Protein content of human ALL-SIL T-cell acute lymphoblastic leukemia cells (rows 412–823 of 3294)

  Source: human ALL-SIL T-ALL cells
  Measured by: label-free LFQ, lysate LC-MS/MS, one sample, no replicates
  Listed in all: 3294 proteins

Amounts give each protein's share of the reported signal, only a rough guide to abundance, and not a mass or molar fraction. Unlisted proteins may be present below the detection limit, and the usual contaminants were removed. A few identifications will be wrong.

412. RPS16 Small ribosomal subunit protein uS9 [410 ppm]
413. AKR1B1/AKR1B15 Aldo-keto reductase family 1 member B1 [410 ppm]
414. ITGB2 Integrin beta-2 [410 ppm]
415. SH3BGRL Adapter SH3BGRL [410 ppm]
416. ACIN1 Apoptotic chromatin condensation inducer in the nucleus [410 ppm]
417. NUTF2 Nuclear transport factor 2 [410 ppm]
418. RPL8 Large ribosomal subunit protein uL2 [410 ppm]
419. THRAP3 Thyroid hormone receptor-associated protein 3 [410 ppm]
420. IFI16 Gamma-interferon-inducible protein 16 [400 ppm]
421. ITGAL Integrin alpha-L [400 ppm]
422. SRP9 Signal recognition particle 9 kDa protein [400 ppm]
423. GRB2 Growth factor receptor-bound protein 2 [400 ppm]
424. DEK Protein DEK [400 ppm]
425. PCMT1 Protein-L-isoaspartate(D-aspartate) O-methyltransferase [400 ppm]
426. EIF3L Eukaryotic translation initiation factor 3 subunit L [400 ppm]
427. SNRNP70 U1 small nuclear ribonucleoprotein 70 kDa [400 ppm]
428. ATP1A1/ATP1A2/ATP1A4/… Sodium/potassium-transporting ATPase subunit alpha-1 [400 ppm]
429. GSPT1 Eukaryotic peptide chain release factor GTP-binding subunit ERF3A [400 ppm]
430. EIF4G1/C7orf57 Eukaryotic translation initiation factor 4 gamma 1 [400 ppm]
431. ANP32E Acidic leucine-rich nuclear phosphoprotein 32 family member E [400 ppm]
432. PRKCA/PRKCG Protein kinase C alpha type [390 ppm]
433. U2AF1/U2AF1L4 Splicing factor U2AF 35 kDa subunit [390 ppm]
434. RPS28 Small ribosomal subunit protein eS28 [390 ppm]
435. CTPS1 CTP synthase 1 [390 ppm]
436. SMC2 Structural maintenance of chromosomes protein 2 [390 ppm]
437. SCP2 Sterol carrier protein 2 [390 ppm]
438. PTPRC Receptor-type tyrosine-protein phosphatase C [380 ppm]
439. TUBA1C Tubulin alpha-1C chain [380 ppm]
440. PSMD1 26S proteasome non-ATPase regulatory subunit 1 [380 ppm]
441. LAP3 Cytosol aminopeptidase [380 ppm]
442. RPL11 Large ribosomal subunit protein uL5 [380 ppm]
443. EIF3I Eukaryotic translation initiation factor 3 subunit I [380 ppm]
444. U2AF2 Splicing factor U2AF 65 kDa subunit [380 ppm]
445. SRRM2 Serine/arginine repetitive matrix protein 2 [380 ppm]
446. HUWE1 E3 ubiquitin-protein ligase HUWE1 [370 ppm]
447. RTCB RNA-splicing ligase RtcB homolog [370 ppm]
448. PFAS Phosphoribosylformylglycinamidine synthase [370 ppm]
449. DDX1 ATP-dependent RNA helicase DDX1 [370 ppm]
450. DYNLL2 Dynein light chain 2, cytoplasmic [370 ppm]
451. RBM39 RNA-binding protein 39 [370 ppm]
452. SERBP1 SERPINE1 mRNA-binding protein 1 [370 ppm]
453. COPB2 Coatomer subunit beta' [370 ppm]
454. UQCRC1 Cytochrome b-c1 complex subunit 1, mitochondrial [370 ppm]
455. RPL23 Large ribosomal subunit protein uL14 [370 ppm]
456. WARS1 Tryptophan--tRNA ligase, cytoplasmic [370 ppm]
457. SLC25A3 Solute carrier family 25 member 3 [370 ppm]
458. BOLA2 BolA-like protein 2 [370 ppm]
459. SF3A3 Splicing factor 3A subunit 3 [370 ppm]
460. RPS25 Small ribosomal subunit protein eS25 [360 ppm]
461. HYOU1/TEX15 Hypoxia up-regulated protein 1 [360 ppm]
462. AARS1 Alanine--tRNA ligase, cytoplasmic [360 ppm]
463. NNT NAD(P) transhydrogenase, mitochondrial [360 ppm]
464. SRI Sorcin [360 ppm]
465. GARS1 Glycine--tRNA ligase [360 ppm]
466. ATP5PO ATP synthase peripheral stalk subunit OSCP, mitochondrial [360 ppm]
467. YWHAH 14-3-3 protein eta [360 ppm]
468. PHB2 Prohibitin-2 [350 ppm]
469. TARS1 Threonine--tRNA ligase 1, cytoplasmic [350 ppm]
470. MZB1 Marginal zone B- and B1-cell-specific protein [350 ppm]
471. RNH1 Ribonuclease inhibitor [350 ppm]
472. GSTO1 Glutathione S-transferase omega-1 [350 ppm]
473. SDHA Succinate dehydrogenase [ubiquinone] flavoprotein subunit, mitochondrial [350 ppm]
474. DCK Deoxycytidine kinase [350 ppm]
475. NAP1L4 Nucleosome assembly protein 1-like 4 [350 ppm]
476. RAP1B/RAP1BL Ras-related protein Rap-1b [350 ppm]
477. SMARCA5 SWI/SNF-related matrix-associated actin-dependent regulator of chromatin subfamily A member 5 [350 ppm]
478. MSH6 DNA mismatch repair protein Msh6 [350 ppm]
479. PSIP1 PC4 and SFRS1-interacting protein [350 ppm]
480. RPL18A Large ribosomal subunit protein eL20 [340 ppm]
481. HSP90AB2P Putative heat shock protein HSP 90-beta 2 [340 ppm]
482. ACO2 Aconitate hydratase, mitochondrial [340 ppm]
483. CBX1 Chromobox protein homolog 1 [340 ppm]
484. HSD17B10 3-hydroxyacyl-CoA dehydrogenase type-2 [340 ppm]
485. SEPTIN1 Septin-1 [340 ppm]
486. RPA1 Replication protein A 70 kDa DNA-binding subunit [340 ppm]
487. DNAJA1 DnaJ homolog subfamily A member 1 [340 ppm]
488. NACA/NACA4P Nascent polypeptide-associated complex subunit alpha [340 ppm]
489. SRRT Serrate RNA effector molecule homolog [340 ppm]
490. TPP2 Tripeptidyl-peptidase 2 [340 ppm]
491. TCEA1 Transcription elongation factor A protein 1 [340 ppm]
492. RPS26/RPS26P11 Small ribosomal subunit protein eS26 [340 ppm]
493. HNRNPUL2 Heterogeneous nuclear ribonucleoprotein U-like protein 2 [340 ppm]
494. CAPRIN1 Caprin-1 [340 ppm]
495. RPS15A Small ribosomal subunit protein uS8 [330 ppm]
496. MSH2 DNA mismatch repair protein Msh2 [330 ppm]
497. ACTR1A Alpha-centractin [330 ppm]
498. NPEPPS/NPEPPSL1 Puromycin-sensitive aminopeptidase [330 ppm]
499. LIG1 DNA ligase 1 [330 ppm]
500. ARPC5 Actin-related protein 2/3 complex subunit 5 [330 ppm]
501. ZAP70 Tyrosine-protein kinase ZAP-70 [330 ppm]
502. SSB Lupus La protein [330 ppm]
503. RPL36 Large ribosomal subunit protein eL36 [330 ppm]
504. ERO1A/ERO1B ERO1-like protein alpha [330 ppm]
505. COPB1 Coatomer subunit beta [330 ppm]
506. UBAP2L Ubiquitin-associated protein 2-like [320 ppm]
507. AIP AH receptor-interacting protein [320 ppm]
508. CS Citrate synthase, mitochondrial [320 ppm]
509. CDK6 Cyclin-dependent kinase 6 [320 ppm]
510. PNP Purine nucleoside phosphorylase [320 ppm]
511. CTSD Cathepsin D [320 ppm]
512. TOP1 DNA topoisomerase 1 [320 ppm]
513. HSPA1B/HSPA1A Heat shock 70 kDa protein 1B [320 ppm]
514. EIF3E Eukaryotic translation initiation factor 3 subunit E [310 ppm]
515. HCFC1 Host cell factor 1 [310 ppm]
516. TUBA1A/TUBA3E Tubulin alpha-1A chain [310 ppm]
517. PSMB2 Proteasome subunit beta type-2 [310 ppm]
518. IPO7 Importin-7 [310 ppm]
519. CDC42/RHOJ/RHOQ Cell division control protein 42 homolog [310 ppm]
520. KARS1 Lysine--tRNA ligase [310 ppm]
521. PSMC2 26S proteasome regulatory subunit 7 [310 ppm]
522. DDX46 Probable ATP-dependent RNA helicase DDX46 [310 ppm]
523. CARHSP1 Calcium-regulated heat-stable protein 1 [310 ppm]
524. ATP5PD ATP synthase peripheral stalk subunit d, mitochondrial [310 ppm]
525. QARS1 Glutamine--tRNA ligase [310 ppm]
526. CTSC Dipeptidyl peptidase 1 [310 ppm]
527. FNBP1 Formin-binding protein 1 [310 ppm]
528. FH Fumarate hydratase, mitochondrial [310 ppm]
529. PML Protein PML [310 ppm]
530. NARS1 Asparagine--tRNA ligase, cytoplasmic [310 ppm]
531. C1QBP Complement component 1 Q subcomponent-binding protein, mitochondrial [310 ppm]
532. RECQL ATP-dependent DNA helicase Q1 [300 ppm]
533. MTA2 Metastasis-associated protein MTA2 [300 ppm]
534. UBE2V1 Ubiquitin-conjugating enzyme E2 variant 1 [300 ppm]
535. UBE2I SUMO-conjugating enzyme UBC9 [300 ppm]
536. HLA-A HLA class I histocompatibility antigen, A alpha chain [300 ppm]
537. CYRIB CYFIP-related Rac1 interactor B [300 ppm]
538. MPRIP Myosin phosphatase Rho-interacting protein [300 ppm]
539. EIF3F Eukaryotic translation initiation factor 3 subunit F [300 ppm]
540. LARS1 Leucine--tRNA ligase, cytoplasmic [300 ppm]
541. RCC1 Regulator of chromosome condensation [300 ppm]
542. STRAP Serine-threonine kinase receptor-associated protein [300 ppm]
543. RPS27 Small ribosomal subunit protein eS27 [300 ppm]
544. RPS17 Small ribosomal subunit protein eS17 [300 ppm]
545. RPL22 Large ribosomal subunit protein eL22 [300 ppm]
546. OLA1 Obg-like ATPase 1 [300 ppm]
547. RAC2 Ras-related C3 botulinum toxin substrate 2 [290 ppm]
548. PPP5C Serine/threonine-protein phosphatase 5 [290 ppm]
549. NUDT5 ADP-sugar pyrophosphatase [290 ppm]
550. NUP210 Nuclear pore membrane glycoprotein 210 [290 ppm]
551. FERMT3 Fermitin family homolog 3 [290 ppm]
552. PSMD11 26S proteasome non-ATPase regulatory subunit 11 [290 ppm]
553. SARNP SAP domain-containing ribonucleoprotein [290 ppm]
554. UQCRC2 Cytochrome b-c1 complex subunit 2, mitochondrial [290 ppm]
555. TPM4 Tropomyosin alpha-4 chain [290 ppm]
556. ATP5F1C ATP synthase F(1) complex subunit gamma, mitochondrial [290 ppm]
557. IGF2R Cation-independent mannose-6-phosphate receptor [290 ppm]
558. NOP56 Nucleolar protein 56 [280 ppm]
559. DOCK8 Dedicator of cytokinesis protein 8 [280 ppm]
560. SEC13 Protein SEC13 homolog [280 ppm]
561. SRP14 Signal recognition particle 14 kDa protein [280 ppm]
562. MARS1 Methionine--tRNA ligase, cytoplasmic [280 ppm]
563. AHSA1 Activator of 90 kDa heat shock protein ATPase homolog 1 [280 ppm]
564. AIMP1 Aminoacyl tRNA synthase complex-interacting multifunctional protein 1 [280 ppm]
565. SUGT1 Protein SGT1 homolog [280 ppm]
566. CSNK2A1/CSNK2A3 Casein kinase II subunit alpha [280 ppm]
567. CPNE3/CPNE8/CPNE5/… Copine-3 [280 ppm]
568. CPSF6 Cleavage and polyadenylation specificity factor subunit 6 [280 ppm]
569. CSDE1 Cold shock domain-containing protein E1 [280 ppm]
570. CDC37 Hsp90 co-chaperone Cdc37 [280 ppm]
571. RPS7 Small ribosomal subunit protein eS7 [280 ppm]
572. DPP3 Dipeptidyl peptidase 3 [280 ppm]
573. FKBP3 Peptidyl-prolyl cis-trans isomerase FKBP3 [280 ppm]
574. RBM8A RNA-binding protein 8A [280 ppm]
575. RRM1 Ribonucleoside-diphosphate reductase large subunit [280 ppm]
576. LRRC59 Leucine-rich repeat-containing protein 59 [270 ppm]
577. U2SURP U2 snRNP-associated SURP motif-containing protein [270 ppm]
578. PSMD13 26S proteasome non-ATPase regulatory subunit 13 [270 ppm]
579. ACAT2 Acetyl-CoA acetyltransferase, cytosolic [270 ppm]
580. TXNRD1 Thioredoxin reductase 1, cytoplasmic [270 ppm]
581. MYL3 Myosin light chain 3 [270 ppm]
582. KIF5B Kinesin-1 heavy chain [270 ppm]
583. LCK Tyrosine-protein kinase Lck [270 ppm]
584. AP2B1 AP-2 complex subunit beta [270 ppm]
585. DAZAP1 DAZ-associated protein 1 [270 ppm]
586. USP14 Ubiquitin carboxyl-terminal hydrolase 14 [270 ppm]
587. RPS5 Small ribosomal subunit protein uS7 [270 ppm]
588. MAGOHB Protein mago nashi homolog 2 [260 ppm]
589. ACTL6A/ACTL6B Actin-like protein 6A [260 ppm]
590. ARHGEF1 Rho guanine nucleotide exchange factor 1 [260 ppm]
591. RHOG Rho-related GTP-binding protein RhoG [260 ppm]
592. PDIA6 Protein disulfide-isomerase A6 [260 ppm]
593. TWF2 Twinfilin-2 [260 ppm]
594. CAT Catalase [260 ppm]
595. TRA2B Transformer-2 protein homolog beta [260 ppm]
596. GCN1 Stalled ribosome sensor GCN1 [260 ppm]
597. RANBP2/RGPD5/RGPD4 E3 SUMO-protein ligase RanBP2 [260 ppm]
598. FDPS Farnesyl pyrophosphate synthase [260 ppm]
599. PREP Prolyl endopeptidase [260 ppm]
600. EIF3M Eukaryotic translation initiation factor 3 subunit M [260 ppm]
601. SMU1 WD40 repeat-containing protein SMU1 [260 ppm]
602. OTUB1 Ubiquitin thioesterase OTUB1 [260 ppm]
603. RAP1GDS1 Rap1 GTPase-GDP dissociation stimulator 1 [260 ppm]
604. SLC3A2 Amino acid transporter heavy chain SLC3A2 [260 ppm]
605. PFKL ATP-dependent 6-phosphofructokinase, liver type [260 ppm]
606. LTA4H Leukotriene A-4 hydrolase [260 ppm]
607. RPL27A Large ribosomal subunit protein uL15 [260 ppm]
608. RPL13A/RPL13AP3 Large ribosomal subunit protein uL13 [260 ppm]
609. RPL35 Large ribosomal subunit protein uL29 [260 ppm]
610. PGLS 6-phosphogluconolactonase [250 ppm]
611. LMNB2 Lamin-B2 [250 ppm]
612. PDCD5 Programmed cell death protein 5 [250 ppm]
613. PSPC1 Paraspeckle component 1 [250 ppm]
614. RNF213 E3 ubiquitin-protein ligase RNF213 [250 ppm]
615. SNRNP40 U5 small nuclear ribonucleoprotein 40 kDa protein [250 ppm]
616. EIF3D Eukaryotic translation initiation factor 3 subunit D [250 ppm]
617. PSMC5 26S proteasome regulatory subunit 8 [250 ppm]
618. PITPNB Phosphatidylinositol transfer protein beta isoform [250 ppm]
619. ATP6V1A V-type proton ATPase catalytic subunit A [250 ppm]
620. PAFAH1B3 Platelet-activating factor acetylhydrolase IB subunit alpha1 [250 ppm]
621. RBM3 RNA-binding protein 3 [250 ppm]
622. PRKAR1A cAMP-dependent protein kinase type I-alpha regulatory subunit [250 ppm]
623. RAB1B/RAB1C Ras-related protein Rab-1B [250 ppm]
624. RPS24 Small ribosomal subunit protein eS24 [250 ppm]
625. SYNE2 Nesprin-2 [250 ppm]
626. NOSIP Nitric oxide synthase-interacting protein [250 ppm]
627. EIF6 Eukaryotic translation initiation factor 6 [250 ppm]
628. SUMO2/SUMO4/SUMO3 Small ubiquitin-related modifier 2 [250 ppm]
629. UBE2L3 Ubiquitin-conjugating enzyme E2 L3 [240 ppm]
630. CNBP CCHC-type zinc finger nucleic acid binding protein [240 ppm]
631. DBN1 Drebrin [240 ppm]
632. CNDP2 Cytosolic non-specific dipeptidase [240 ppm]
633. VPS35 Vacuolar protein sorting-associated protein 35 [240 ppm]
634. RPN2 Dolichyl-diphosphooligosaccharide--protein glycosyltransferase subunit 2 [240 ppm]
635. ALDH9A1 4-trimethylaminobutyraldehyde dehydrogenase [240 ppm]
636. AHNAK Neuroblast differentiation-associated protein AHNAK [240 ppm]
637. PSMC3 26S proteasome regulatory subunit 6A [240 ppm]
638. ERP29 Endoplasmic reticulum resident protein 29 [240 ppm]
639. PDS5A Sister chromatid cohesion protein PDS5 homolog A [240 ppm]
640. RPL26 Large ribosomal subunit protein uL24 [240 ppm]
641. SH3BGRL3 SH3 domain-binding glutamic acid-rich-like protein 3 [240 ppm]
642. CAPN1 Calpain-1 catalytic subunit [240 ppm]
643. SNRPC U1 small nuclear ribonucleoprotein C [240 ppm]
644. CSK Tyrosine-protein kinase CSK [240 ppm]
645. ALDH18A1 Delta-1-pyrroline-5-carboxylate synthase [240 ppm]
646. RPL38 Large ribosomal subunit protein eL38 [240 ppm]
647. ECH1 Delta(3,5)-Delta(2,4)-dienoyl-CoA isomerase, mitochondrial [240 ppm]
648. KPNA2 Importin subunit alpha-1 [240 ppm]
649. SF1 Splicing factor 1 [240 ppm]
650. LASP1/NEBL LIM and SH3 domain protein 1 [230 ppm]
651. ANXA7 Annexin A7 [230 ppm]
652. OXCT1/OXCT2 Succinyl-CoA:3-ketoacid coenzyme A transferase 1, mitochondrial [230 ppm]
653. JPT1 Jupiter microtubule associated homolog 1 [230 ppm]
654. RPS10/RPS10P5 Small ribosomal subunit protein eS10 [230 ppm]
655. SART3 Spliceosome associated factor 3, U4/U6 recycling protein [230 ppm]
656. ATP5PB ATP synthase peripheral stalk subunit b, mitochondrial [230 ppm]
657. PSMC1 26S proteasome regulatory subunit 4 [230 ppm]
658. CYFIP2 Cytoplasmic FMR1-interacting protein 2 [230 ppm]
659. RANGAP1 Ran GTPase-activating protein 1 [230 ppm]
660. PSMC4 26S proteasome regulatory subunit 6B [230 ppm]
661. PIN1/PIN1P1 Peptidyl-prolyl cis-trans isomerase NIMA-interacting 1 [230 ppm]
662. ABCE1 ATP-binding cassette sub-family E member 1 [230 ppm]
663. PSMC6 26S proteasome regulatory subunit 10B [230 ppm]
664. EIF3K Eukaryotic translation initiation factor 3 subunit K [230 ppm]
665. ETFA Electron transfer flavoprotein subunit alpha, mitochondrial [230 ppm]
666. DOCK2 Dedicator of cytokinesis protein 2 [230 ppm]
667. RPL19 Large ribosomal subunit protein eL19 [230 ppm]
668. PSMD6 26S proteasome non-ATPase regulatory subunit 6 [230 ppm]
669. RAE1 mRNA export factor RAE1 [220 ppm]
670. SMC4 Structural maintenance of chromosomes protein 4 [220 ppm]
671. SSBP1 Single-stranded DNA-binding protein, mitochondrial [220 ppm]
672. SERPINB1 Leukocyte elastase inhibitor [220 ppm]
673. SRP72 Signal recognition particle subunit SRP72 [220 ppm]
674. PDHB Pyruvate dehydrogenase E1 component subunit beta, mitochondrial [220 ppm]
675. BCLAF1 Bcl-2-associated transcription factor 1 [220 ppm]
676. HP1BP3 Heterochromatin protein 1-binding protein 3 [220 ppm]
677. DNMT1 DNA (cytosine-5)-methyltransferase 1 [220 ppm]
678. TTLL12 Tubulin--tyrosine ligase-like protein 12 [220 ppm]
679. DDX42 ATP-dependent RNA helicase DDX42 [220 ppm]
680. HK1/HKDC1 Hexokinase-1 [220 ppm]
681. ARPC4 Actin-related protein 2/3 complex subunit 4 [220 ppm]
682. HADHA Trifunctional enzyme subunit alpha, mitochondrial [220 ppm]
683. MAP2K2 Dual specificity mitogen-activated protein kinase kinase 2 [220 ppm]
684. COX4I1 Cytochrome c oxidase subunit 4 isoform 1, mitochondrial [220 ppm]
685. CAPZA2 F-actin-capping protein subunit alpha-2 [220 ppm]
686. STK26/STK25 Serine/threonine-protein kinase 26 [220 ppm]
687. PAFAH1B1 Platelet-activating factor acetylhydrolase IB subunit beta [220 ppm]
688. SKP1 S-phase kinase-associated protein 1 [220 ppm]
689. HMGA1 High mobility group protein HMG-I/HMG-Y [220 ppm]
690. TARDBP TAR DNA-binding protein 43 [220 ppm]
691. CHERP Calcium homeostasis endoplasmic reticulum protein [220 ppm]
692. DYNC1I2 Cytoplasmic dynein 1 intermediate chain 2 [210 ppm]
693. DDT/DDTL D-dopachrome decarboxylase [210 ppm]
694. SNX1 Sorting nexin-1 [210 ppm]
695. LGALS3BP Galectin-3-binding protein [210 ppm]
696. PPM1G Protein phosphatase 1G [210 ppm]
697. NUP93 Nuclear pore complex protein Nup93 [210 ppm]
698. ADSS2/ADSS1 Adenylosuccinate synthetase isozyme 2 [210 ppm]
699. LMAN1 Protein ERGIC-53 [210 ppm]
700. RCSD1 CapZ-interacting protein [210 ppm]
701. HAT1 Histone acetyltransferase type B catalytic subunit [210 ppm]
702. CDV3 Protein CDV3 homolog [210 ppm]
703. DSTN Destrin [210 ppm]
704. PSMD3 26S proteasome non-ATPase regulatory subunit 3 [210 ppm]
705. EIF4B Eukaryotic translation initiation factor 4B [210 ppm]
706. MARCKSL1 MARCKS-related protein [210 ppm]
707. DBNL Drebrin-like protein [210 ppm]
708. ACTN1/ACTN2 Alpha-actinin-1 [210 ppm]
709. H1-10 Histone H1.10 [210 ppm]
710. SRSF9 Serine/arginine-rich splicing factor 9 [210 ppm]
711. ARCN1 Coatomer subunit delta [210 ppm]
712. RBM25 RNA-binding protein 25 [210 ppm]
713. NOP58 Nucleolar protein 58 [200 ppm]
714. USP5 Ubiquitin carboxyl-terminal hydrolase 5 [200 ppm]
715. PTP4A2 Protein tyrosine phosphatase type IVA 2 [200 ppm]
716. UBTF Nucleolar transcription factor 1 [200 ppm]
717. TXNDC5 Thioredoxin domain-containing protein 5 [200 ppm]
718. BSG Basigin [200 ppm]
719. PRDX4 Peroxiredoxin-4 [200 ppm]
720. ANXA11/ANXA13 Annexin A11 [200 ppm]
721. CHCHD2 Coiled-coil-helix-coiled-coil-helix domain-containing protein 2 [200 ppm]
722. PABPN1/BCL2L2/PABPN1L Polyadenylate-binding protein 2 [200 ppm]
723. VAT1 Synaptic vesicle membrane protein VAT-1 homolog [200 ppm]
724. DGKA Diacylglycerol kinase alpha [200 ppm]
725. EIF4A2 Eukaryotic initiation factor 4A-II [200 ppm]
726. AK2 Adenylate kinase 2, mitochondrial [200 ppm]
727. NAA15 N-alpha-acetyltransferase 15, NatA auxiliary subunit [200 ppm]
728. RPS29 Small ribosomal subunit protein uS14 [200 ppm]
729. SARS1 Serine--tRNA ligase, cytoplasmic [200 ppm]
730. SAR1A Small COPII coat GTPase SAR1A [200 ppm]
731. FUBP3 Far upstream element-binding protein 3 [200 ppm]
732. ELOC Elongin-C [200 ppm]
733. COPG1 Coatomer subunit gamma-1 [200 ppm]
734. ARID1A AT-rich interactive domain-containing protein 1A [200 ppm]
735. FARSB Phenylalanine--tRNA ligase beta subunit [200 ppm]
736. COX5A Cytochrome c oxidase subunit 5A, mitochondrial [200 ppm]
737. WDR82 WD repeat-containing protein 82 [200 ppm]
738. TPD52 Tumor protein D52 [200 ppm]
739. DDX21 Nucleolar RNA helicase 2 [200 ppm]
740. MAPK1 Mitogen-activated protein kinase 1 [200 ppm]
741. TYMS Thymidylate synthase [200 ppm]
742. RAB14 Ras-related protein Rab-14 [190 ppm]
743. SEC31A Protein transport protein Sec31A [190 ppm]
744. MAT2B Methionine adenosyltransferase 2 subunit beta [190 ppm]
745. ACAT1 Acetyl-CoA acetyltransferase, mitochondrial [190 ppm]
746. EIF4G2 Eukaryotic translation initiation factor 4 gamma 2 [190 ppm]
747. PSMD7 26S proteasome non-ATPase regulatory subunit 7 [190 ppm]
748. ATXN2L Ataxin-2-like protein [190 ppm]
749. PDHA1/PDHA2 Pyruvate dehydrogenase E1 component subunit alpha, somatic form, mitochondrial [190 ppm]
750. AKR7A2/AKR7L/AKR7A3 Aflatoxin B1 aldehyde reductase member 2 [190 ppm]
751. EIF3G Eukaryotic translation initiation factor 3 subunit G [190 ppm]
752. HTATSF1 17S U2 SnRNP complex component HTATSF1 [190 ppm]
753. S100A11 Protein S100-A11 [190 ppm]
754. DDX39A ATP-dependent RNA helicase DDX39A [190 ppm]
755. BTF3 Transcription factor BTF3 [190 ppm]
756. PRMT5 Protein arginine N-methyltransferase 5 [190 ppm]
757. RARS1 Arginine--tRNA ligase, cytoplasmic [190 ppm]
758. SNRPD1 Small nuclear ribonucleoprotein Sm D1 [190 ppm]
759. TRIM25 E3 ubiquitin/ISG15 ligase TRIM25 [190 ppm]
760. PNN Pinin [190 ppm]
761. CCAR1 Cell division cycle and apoptosis regulator protein 1 [190 ppm]
762. DIAPH1 Protein diaphanous homolog 1 [190 ppm]
763. TMX1 Thioredoxin-related transmembrane protein 1 [190 ppm]
764. RPL35A Large ribosomal subunit protein eL33 [190 ppm]
765. CALU Calumenin [190 ppm]
766. UCHL5 Ubiquitin carboxyl-terminal hydrolase isozyme L5 [190 ppm]
767. DNAJC9 DnaJ homolog subfamily C member 9 [190 ppm]
768. NCBP1 Nuclear cap-binding protein subunit 1 [190 ppm]
769. RPL31 Large ribosomal subunit protein eL31 [190 ppm]
770. FAU Ubiquitin-like FUBI-ribosomal protein eS30 fusion protein [180 ppm]
771. DCTN2 Dynactin subunit 2 [180 ppm]
772. SGTA Small glutamine-rich tetratricopeptide repeat-containing protein alpha [180 ppm]
773. PHF6 PHD finger protein 6 [180 ppm]
774. RPL14 Large ribosomal subunit protein eL14 [180 ppm]
775. SUPT5H Transcription elongation factor SPT5 [180 ppm]
776. FXR1 RNA-binding protein FXR1 [180 ppm]
777. ELOB Elongin-B [180 ppm]
778. RPS15 Small ribosomal subunit protein uS19 [180 ppm]
779. CPNE1 Copine-1 [180 ppm]
780. API5 Apoptosis inhibitor 5 [180 ppm]
781. BLMH Bleomycin hydrolase [180 ppm]
782. PHF5A PHD finger-like domain-containing protein 5A [180 ppm]
783. TXNL1 Thioredoxin-like protein 1 [180 ppm]
784. APEH Acylamino-acid-releasing enzyme [180 ppm]
785. TOP2B DNA topoisomerase 2-beta [180 ppm]
786. TNPO1 Transportin-1 [180 ppm]
787. PSMB3 Proteasome subunit beta type-3 [180 ppm]
788. PGM2 Phosphopentomutase [180 ppm]
789. RPL24 Large ribosomal subunit protein eL24 [180 ppm]
790. RAD23B UV excision repair protein RAD23 homolog B [180 ppm]
791. RFC5 Replication factor C subunit 5 [180 ppm]
792. SH2D1A SH2 domain-containing protein 1A [180 ppm]
793. STAT5B Signal transducer and activator of transcription 5B [180 ppm]
794. CKAP5 Cytoskeleton-associated protein 5 [180 ppm]
795. PSME3 Proteasome activator complex subunit 3 [180 ppm]
796. PSMD4 26S proteasome non-ATPase regulatory subunit 4 [180 ppm]
797. HSD17B4 Peroxisomal multifunctional enzyme type 2 [180 ppm]
798. HMGCS1/HMGCS2 Hydroxymethylglutaryl-CoA synthase, cytoplasmic [170 ppm]
799. STAT1 Signal transducer and activator of transcription 1-alpha/beta [170 ppm]
800. PPIH Peptidyl-prolyl cis-trans isomerase H [170 ppm]
801. CORO1C/CORO6 Coronin-1C [170 ppm]
802. SMARCC2 SWI/SNF complex subunit SMARCC2 [170 ppm]
803. TMOD3/TMOD1 Tropomodulin-3 [170 ppm]
804. METAP2 Methionine aminopeptidase 2 [170 ppm]
805. SMARCA4 SWI/SNF-related matrix-associated actin-dependent regulator of chromatin subfamily A member 4 [170 ppm]
806. XRN2 5'-3' exoribonuclease 2 [170 ppm]
807. USO1/DENND4C General vesicular transport factor p115 [170 ppm]
808. CSNK2B Casein kinase II subunit beta [170 ppm]
809. EIF2S2 Eukaryotic translation initiation factor 2 subunit 2 [170 ppm]
810. AHCYL1 S-adenosylhomocysteine hydrolase-like protein 1 [170 ppm]
811. LSM2 U6 snRNA-associated Sm-like protein LSm2 [170 ppm]
812. EIF1AY Eukaryotic translation initiation factor 1A, Y-chromosomal [170 ppm]
813. RPL37A/RPL37AP8 Large ribosomal subunit protein eL43 [170 ppm]
814. CDC5L Cell division cycle 5-like protein [170 ppm]
815. KDM1A Lysine-specific histone demethylase 1A [170 ppm]
816. AIFM1 Apoptosis-inducing factor 1, mitochondrial [170 ppm]
817. EIF5B Eukaryotic translation initiation factor 5B [170 ppm]
818. CLNS1A Methylosome subunit pICln [170 ppm]
819. GLOD4 Glyoxalase domain-containing protein 4 [170 ppm]
820. NCAPD2 Condensin complex subunit 1 [170 ppm]
821. RTN4 Reticulon-4 [170 ppm]
822. EIF4E Eukaryotic translation initiation factor 4E [170 ppm]
823. PSMB4 Proteasome subunit beta type-4 [170 ppm]